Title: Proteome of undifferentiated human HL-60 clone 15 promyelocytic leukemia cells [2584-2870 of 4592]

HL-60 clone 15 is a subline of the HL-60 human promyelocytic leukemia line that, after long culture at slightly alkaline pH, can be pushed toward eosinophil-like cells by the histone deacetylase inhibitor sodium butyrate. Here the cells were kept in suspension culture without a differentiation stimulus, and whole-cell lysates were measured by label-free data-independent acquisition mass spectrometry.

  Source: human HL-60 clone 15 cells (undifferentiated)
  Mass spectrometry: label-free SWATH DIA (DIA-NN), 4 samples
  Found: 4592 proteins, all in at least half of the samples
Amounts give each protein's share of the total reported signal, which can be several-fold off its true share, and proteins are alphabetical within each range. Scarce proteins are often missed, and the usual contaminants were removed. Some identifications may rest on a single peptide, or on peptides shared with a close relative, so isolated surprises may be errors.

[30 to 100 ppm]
  ACBD3
  ACSS1
  AGPAT1
  AHSG
  ALDH1B1
  ALG1
  ALG2
  ALOX5
  ANKRD17/ANKHD1
  ANKRD22
  APOO
  ARFIP1
  ARHGAP25
  ARL6IP4
  ASNS
  ATM
  ATP6V0A2
  ATP6V1D
  AUP1
  BABAM1
  BCL2L13
  BLVRA
  BLVRB
  C2CD5
  CA8
  CALCOCO2
  CASP1
  CCDC22
  CCDC88B
  CD2BP2
  CDC73
  CDK5
  CHAF1B
  CHERP
  CHMP3
  CKAP2
  CNBP
  COMMD2
  COMMD7
  COMMD9
  COQ8A
  CPT2
  CRYGC/CRYGB/CRYGA
  CSTF2T
  CTBS
  CTDP1
  CTSB
  CUL3
  CYB5A
  CYTH1
  DACH1
  DCAF13
  DCTN3
  DCTN4
  DCTN5
  DDX24
  DDX41
  DDX56
  DENND10P1/DENND10
  DENND3
  DERA
  DHFR
  DHX16
  DHX57
  DIAPH2
  DMAC2L
  DNAJB6/DNAJB2
  DNAJC11
  EED
  EIF1
  ELAC2
  ELOVL5
  ELP3
  EMC6
  EPG5
  EPS15
  ERI3
  ERLEC1
  EVI2B
  EXOC1
  EXOC2
  EXOC8
  EXOSC10
  EXOSC7
  F13A1
  F2
  FAM114A2
  FAM120A
  FAM50A
  FANCI
  FBP2
  FGR
  FOXK1
  FRG1
  FTH1
  GADD45GIP1
  GALNT1
  GFPT1
  GIGYF2
  GLRX5
  GOLPH3L/GOLPH3
  GRIPAP1
  GRSF1
  GTF3C1
  HCK
  HEBP1
  HGS
  HIRIP3
  HNRNPLL
  HSDL2
  HTRA2
  IKZF1/IKZF2/IKZF3
  IMP4
  INTS7
  IQGAP2
  IRAK4
  KBTBD11
  KCTD12
  KEAP1
  KIF2A
  KRI1
  L2HGDH
  LRCH1
  LUC7L
  MAGED2
  MAP2K2/MAP2K1
  MAP3K20
  MAVS
  MBD2
  MCCC1
  MCEE
  MED14
  MEMO1
  MICOS13
  MOB3A
  MPC2
  MPP1
  MRPL11
  MRPL15
  MRPL3
  MRPL39
  MRPL46
  MRPL9
  MRPS33
  MRPS5
  MRPS7
  MSMO1
  MTCH1
  MTX2
  NCEH1
  NCOA5
  NDUFS3
  NECTIN1
  NELFCD
  NELFE
  NEU1
  NFYB
  NOL10
  NOL6
  NUP188
  OGT
  PAF1
  PAM16
  PDK1
  PEX14
  PEX16
  PGM3
  PGPEP1
  PIGBOS1
  PIGU
  PIK3CD
  PLAA
  PLCB2
  PLRG1
  PLSCR1
  PNO1
  POLA2
  POLDIP3
  POLR1A
  POLR3A
  PPM1B
  PPP1R2
  PPP1R8
  PPP3CC
  PPP4R1
  PRKCB
  PRPSAP2
  PSMG3
  PTPRE
  PWP1
  PYM1
  QPCTL
  QSOX2
  RAB31/RAB22A
  RAB4B
  RABGGTA
  RABL3
  RAP1BL
  RASA3
  RBM10
  RBM22
  RDH11
  RDX
  RETREG3
  RFC1
  RHOT1
  RIC8A
  RIN3
  RMND1
  RNF114
  RNF130
  RNF20
  RPP30
  RTF2
  RUFY2/RUFY1
  RUNX1
  RUSF1
  SBNO1
  SCAMP2
  SDCBP
  SEC11C
  SELPLG
  SEPHS1
  SFXN2
  SH3GLB1
  SHMT1
  SIRPB1/SIRPA
  SLC16A1
  SLC25A13
  SLC25A20
  SLC44A1
  SLTM
  SMAD4
  SNAP23
  SNTB1
  SNW1
  SQLE
  SSNA1
  STAT3
  STX4
  SUPT4H1
  SYAP1
  SYMPK
  SYTL1
  SYTL4
  TACC3
  TAOK3
  TARS2
  TATDN1
  TBCC
  TEX264
  THEMIS2
  THOC7
  TMED1
  TMEM147
  TMEM160
  TOMM34
  TP53BP1
  TRAPPC1
  TRAPPC5
  TRIM24
  TRIM65
  TRIP12
  TRIP6
  TRMT1
  TSPAN14
  TSR1
  TXNDC9
  UBFD1
  UBL4A
  UBXN4
  URB1
  USP48
  UTP14A
  UTP18
  UTP3
  VAMP3
  VPS26B
  VPS35L
  WASHC4
  WDHD1
  WIPI2
  YARS2
  YTHDF2
  ZMYM2
  ZNF622
  ZW10